# CUTC, Copper homeostasis protein cutC homolog in Homo sapiens (entries 1 to 191 of 383)

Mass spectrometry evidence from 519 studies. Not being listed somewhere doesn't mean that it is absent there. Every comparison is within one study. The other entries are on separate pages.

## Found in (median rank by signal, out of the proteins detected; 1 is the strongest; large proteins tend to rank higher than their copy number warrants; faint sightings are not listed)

  sperm: no. 480 of 3300 (8 studies, middle half 360 to 830)
  memory T cells: no. 830 of 5500 (1 study)
  naive T cells: no. 840 of 5400 (1 study)
  chronic lymphocytic leukemia cells: no. 720 of 3800 (3 studies, 380 to 1200)
  type 2 skeletal muscle fibers: no. 610 of 1900 (1 study)
  semen: no. 630 of 1800 (1 study)
  SEM cells: no. 1400 of 8100 (1 study)
  HEK293 Flp-In cells: no. 1400 of 8400 (1 study)
  Flp-In 293 cells: no. 1400 of 7700 (1 study)
  LP-1 cells: no. 1400 of 8100 (1 study)
  pheochromocytoma cells: no. 980 of 3600 (1 study)
  KCNR cells: no. 1600 of 8700 (1 study)
  iPSC-derived midbrain progenitor cells: no. 1400 of 6700 (1 study)
  type 1 skeletal muscle fibers: no. 740 of 1900 (1 study)
  Mast97 cells: no. 1700 of 8700 (1 study)
  OPM-2 cells: no. 1700 of 8100 (1 study)
  CD3+ T cells: no. 1100 of 3100 (1 study)
  conventional CD4+ T cells: no. 1100 of 3000 (1 study)
  NCI-H1975 cells: no. 1700 of 7900 (1 study)
  MAST109 cells: no. 1800 of 8700 (1 study)
  anterior lens capsule: no. 1500 of 5500 (1 study)
  NCI-H2030 cells: no. 1600 of 6200 (1 study)
  soleus muscle: no. 1400 of 4700 (2 studies, 910 to 1900)
  mobilized peripheral blood CD34+ cells: no. 1900 of 8300 (1 study)
  HEK293T cells (Homo sapiens with Severe acute respiratory syndrome coronavirus 2): no. 1500 of 5200 (1 study)
  skeletal muscle: no. 1000 of 2300 (14 studies, middle half 900 to 1200)
  regulatory T cells: no. 1200 of 3100 (1 study)
  AML cells: no. 1700 of 6000 (3 studies, 1100 to 2700)
  kidney: no. 1800 of 6400 (1 study)
  skeletal muscle fibers: no. 1200 of 2400 (5 studies, 660 to 1600)
  Kasumi-1 cells: no. 1700 of 5000 (2 studies, 1300 to 2000)
  lung adenocarcinoma cells: no. 2000 of 7100 (2 studies, 1800 to 2200)
  CD34+ hematopoietic stem/progenitor cells: no. 2000 of 7000 (1 study)
  HMy2.C1R cells: no. 2100 of 7700 (1 study)
  QBI-293 cells: no. 2000 of 7000 (1 study)
  pelvis: no. 1800 of 5400 (1 study)
  leukemic stem/progenitor cells: no. 2200 of 7800 (1 study)
  LPS141 cells: no. 2100 of 6600 (1 study)
  OVCAR-8 cells: no. 2100 of 6300 (2 studies, 2000 to 2100)
  muscle-tendon tissue: no. 1400 of 3000 (1 study)
  umbilical cord blood: no. 1200 of 2200 (1 study)
  skin: no. 1900 of 5400 (1 study)
  pluripotent stem cells: no. 2000 of 5600 (1 study)
  HL-60 cells: no. 2000 of 5500 (4 studies, 970 to 3000)
  T cells: no. 1900 of 4800 (4 studies, 1600 to 2500)
  tonsil: no. 2000 of 5000 (1 study)
  Caco-2 cells: no. 2000 of 5200 (3 studies, 1400 to 3700)
  Flp-In T-REx 293 cells: no. 2500 of 8300 (1 study)
  intermediate monocytes: no. 1800 of 4100 (1 study)
  Ramos cells: no. 2300 of 6600 (3 studies, 1200 to 2800)
  blood neutrophils: no. 1800 of 3900 (8 studies, middle half 1300 to 2200)
  PLB-985 cells: no. 2200 of 5900 (1 study)
  SUM159PT cells: no. 2300 of 6400 (3 studies, 840 to 2700)
  MEG-01 cells: no. 2500 of 7300 (2 studies, 1700 to 3200)
  HepaRG cells: no. 1400 of 2400 (1 study)
  AML blasts: no. 2200 of 5800 (2 studies, 1900 to 2600)
  skin tumor: no. 2400 of 6500 (1 study)
  EA.hy926 cells: no. 2600 of 7900 (2 studies, 2300 to 2900)
  CD8+ T cells: no. 1500 of 2600 (1 study)
  MM.1S cells: no. 2500 of 6900 (4 studies, 1500 to 3100)
  C1R cells: no. 1400 of 2200 (1 study)
  Jurkat cells: no. 2500 of 7100 (10 studies, middle half 2000 to 2900)
  SK-MEL-147 cells: no. 2700 of 8000 (1 study)
  HEK293 cells: no. 2500 of 7000 (34 studies, middle half 2000 to 3500)
  primary hepatocytes: no. 2200 of 5400 (2 studies, 1900 to 2600)
  peripheral blood mononuclear cells: no. 2400 of 6100 (4 studies, 940 to 2800)
  neutrophils: no. 1900 of 3900 (2 studies, 1600 to 2300)
  articular chondrocytes: no. 2700 of 7200 (1 study)
  skull: no. 2300 of 5100 (1 study)
  H4 neuroglioma cells: no. 1900 of 3500 (1 study)
  frontal cortex: no. 2400 of 5500 (2 studies, 2300 to 2400)
  JeKo-1 cells: no. 2400 of 5500 (1 study)
  CD4+ T cells: no. 2300 of 5300 (2 studies, 1500 to 3200)
  vertebra: no. 2400 of 5700 (1 study)
  Panc-1 cells: no. 2700 of 7200 (4 studies, 2600 to 3300)
  BLM cells: no. 2800 of 7700 (1 study)
  A549 cells (Homo sapiens with Influenza A virus): no. 3000 of 8600 (3 studies, 3000 to 3500)
  MOLM-13 cells: no. 2500 of 5800 (3 studies, 2100 to 3400)
  myocardium: no. 2500 of 6000 (1 study)
  CD4+CCR6+ T cells: no. 2300 of 5000 (1 study)
  brown adipocytes: no. 1800 of 3100 (1 study)
  H460 cells: no. 2700 of 6500 (1 study)
  SK-MEL-2 cells: no. 2700 of 6600 (1 study)
  A549-ACE2 cells (Homo sapiens with Severe acute respiratory syndrome coronavirus 2): no. 2500 of 5700 (3 studies, 1900 to 2800)
  thymus: no. 1900 of 3100 (1 study)
  HEK293T cells: no. 2500 of 5700 (31 studies, middle half 2300 to 2900)
  Huh7 xenograft tumor (Homo sapiens with Mus musculus): no. 2200 of 4400 (1 study)
  Merkel cell carcinoma xenograft tumor (Homo sapiens with Mus musculus): no. 3500 of 11000 (1 study)
  peripheral blood leukocytes: no. 2200 of 4100 (1 study)
  NB4 cells: no. 2400 of 4900 (2 studies, 2100 to 2700)
  ALL-SIL cells: no. 2000 of 3300 (1 study)
  HAP1 cells: no. 2900 of 7100 (9 studies, middle half 2400 to 3700)
  induced regulatory T cells: no. 2000 of 3500 (1 study)
  choroid plexus organoids: no. 2800 of 6300 (1 study)
  THP-1 cells (Homo sapiens with Semliki Forest virus): no. 2500 of 4900 (1 study)
  blastocyst: no. 2700 of 5800 (1 study)
  left ventricle myocardium: no. 1900 of 2800 (1 study)
  VL-17A cells: no. 2800 of 6100 (1 study)
  MelJuSo cells: no. 2900 of 6700 (1 study)
  heart: no. 2300 of 4200 (1 study)
  Huh7 cells: no. 3000 of 7300 (6 studies, 1900 to 6000)
  BT40 cells: no. 2400 of 4600 (1 study)
  exocrine pancreas: no. 3000 of 6700 (1 study)
  HUVEC: no. 3400 of 8900 (2 studies, 3100 to 3700)
  A549 cells: no. 3000 of 6700 (18 studies, middle half 2300 to 3800)
  KM12SM cells: no. 3000 of 6700 (1 study)
  prostate cancer cells: no. 3600 of 9600 (1 study)
  aortic endothelial cells: no. 3400 of 8600 (1 study)
  MD55A3 cells: no. 3200 of 7700 (1 study)
  coronary artery endothelial cells: no. 2500 of 4800 (1 study)
  HCT116 cells: no. 2800 of 5800 (25 studies, middle half 1900 to 3000)
  A549-ACE2 cells: no. 2800 of 5700 (3 studies, 1900 to 2800)
  MV4-11 cells: no. 3000 of 6700 (4 studies, 2300 to 3600)
  A549-ACE2 cells (Homo sapiens with Severe acute respiratory syndrome-related coronavirus): no. 2800 of 5700 (1 study)
  KG-1 cells: no. 2900 of 6000 (1 study)
  hepatocytes: no. 2400 of 4300 (2 studies, 2300 to 2500)
  adipose tissue mast cells: no. 2000 of 3000 (1 study)
  RS4;11 cells: no. 2800 of 5800 (1 study)
  ME-1 cells: no. 2800 of 5800 (1 study)
  HSB-2 cells: no. 2100 of 3300 (1 study)
  monocyte-derived macrophages: no. 2900 of 6200 (2 studies, 2500 to 3300)
  HD-MB03 cells: no. 2400 of 4300 (2 studies, 2200 to 2700)
  skin mast cells: no. 2000 of 2900 (1 study)
  peripheral blood leukemia cells: no. 2800 of 5600 (3 studies, 2400 to 3500)
  22Rv1 cells: no. 2700 of 5100 (3 studies, 1700 to 2700)
  SNU-387 cells: no. 3000 of 6300 (2 studies, 2900 to 3100)
  cerebral cortex: no. 2900 of 6100 (2 studies, 2900 to 3000)
  HCT-15 cells: no. 2900 of 5900 (2 studies, 2900 to 3000)
  KG-1a cells: no. 2900 of 6000 (1 study)
  EBC-1 cells: no. 3200 of 7100 (1 study)
  AMO-1 cells: no. 2800 of 5300 (1 study)
  HEL cells: no. 2800 of 5500 (1 study)
  endothelial colony forming cells: no. 3500 of 8300 (1 study)
  HepG2 cells: no. 3400 of 8000 (10 studies, middle half 2500 to 4200)
  imBMEP-A cells: no. 2300 of 3500 (1 study)
  HEK293A cells: no. 2500 of 4400 (1 study)
  PEER cells: no. 2200 of 3400 (1 study)
  BE(2)-C cells: no. 3300 of 7400 (1 study)
  2-cell embryo: no. 3000 of 6100 (1 study)
  prostate cancer organoids: no. 3300 of 7100 (1 study)
  colon cancer cells: no. 3000 of 6100 (1 study)
  SK-N-BE(2) cells: no. 3200 of 6800 (2 studies, 2600 to 3800)
  trophectoderm-like cells: no. 3600 of 8600 (1 study)
  hESC-derived organoids: no. 3300 of 7200 (1 study)
  U-937 cells: no. 3100 of 6400 (3 studies, 2800 to 4300)
  A549-hACE2 cells: no. 3200 of 6700 (1 study)
  kidney endothelial cells: no. 3600 of 8500 (1 study)
  A549-hACE2 cells (Homo sapiens with Severe acute respiratory syndrome coronavirus 2): no. 3200 of 6700 (1 study)
  U1 cells (Homo sapiens with Human immunodeficiency virus 1): no. 3100 of 6400 (1 study)
  heart left ventricle: no. 3200 of 6800 (2 studies, 1700 to 4800)
  LOUCY cells: no. 2400 of 3600 (1 study)
  THP-1 cells: no. 3100 of 6000 (9 studies, middle half 2400 to 3300)
  A2780 cells: no. 3400 of 7300 (1 study)
  OCI-AML5 cells: no. 3000 of 5900 (1 study)
  B cells: no. 2800 of 4900 (2 studies, 2000 to 3500)
  PC-3 cells: no. 3400 of 7600 (3 studies, 3200 to 4400)
  bone marrow plasma cells: no. 2500 of 3900 (1 study)
  lung endothelial cells: no. 3700 of 8500 (1 study)
  breast tumor: no. 2800 of 4900 (3 studies, 2700 to 3500)
  lung: no. 3700 of 8800 (3 studies, 2900 to 4300)
  SKM-1 cells: no. 3100 of 6000 (1 study)
  jejunal mucosa: no. 3200 of 6400 (1 study)
  brain: no. 3000 of 5500 (2 studies, 2100 to 3900)
  SW480 cells: no. 3400 of 6900 (7 studies, 2500 to 5500)
  DKFZ-BT40 cells: no. 3000 of 5600 (1 study)
  cerebral organoids: no. 3500 of 7500 (3 studies, 1800 to 5400)
  Mono-Mac-6 cells: no. 3100 of 6000 (1 study)
  iPSC-derived cardiomyocytes: no. 3800 of 8600 (2 studies, 3000 to 4600)
  brain endothelial cells: no. 3800 of 8500 (1 study)
  MCF-7 cells: no. 3600 of 7900 (6 studies, 1500 to 5200)
  lymphoma cell lines: no. 3900 of 9100 (1 study)
  MM6 cells: no. 3200 of 5900 (1 study)
  HEL92.1.7 cells: no. 3100 of 5800 (1 study)
  A431 cells: no. 3200 of 6200 (2 studies, 2600 to 3900)
  melanoma cells: no. 3300 of 6100 (2 studies, 2600 to 3900)
  RKO cells: no. 3200 of 5900 (5 studies, 1500 to 3900)
  cardiac endothelial cells: no. 3800 of 8400 (1 study)
  hepatocyte spheroids: no. 2500 of 3700 (1 study)
  skull bone marrow: no. 2800 of 4300 (1 study)
  MCF10A cells: no. 3600 of 7400 (3 studies, 2400 to 4100)
  T24 cells: no. 3700 of 7700 (2 studies, 2900 to 4500)
  A549 cells (Homo sapiens with Human adenovirus C serotype 5): no. 3200 of 5600 (1 study)
  colorectal tumor: no. 4200 of 10000 (1 study)
  dentate gyrus: no. 3000 of 4900 (1 study)
  SH-SY5Y cells: no. 4000 of 8700 (7 studies, 2300 to 6500)
  SIG-M5 cells: no. 3200 of 5800 (1 study)
  A375R cells: no. 3200 of 5600 (1 study)
  substantia nigra: no. 3100 of 5200 (1 study)
  white matter: no. 3500 of 6900 (1 study)
  MDA-MB-231 cells: no. 4100 of 9300 (4 studies, 2600 to 5200)
  OCI-AML2 cells: no. 2800 of 4400 (2 studies, 1900 to 3800)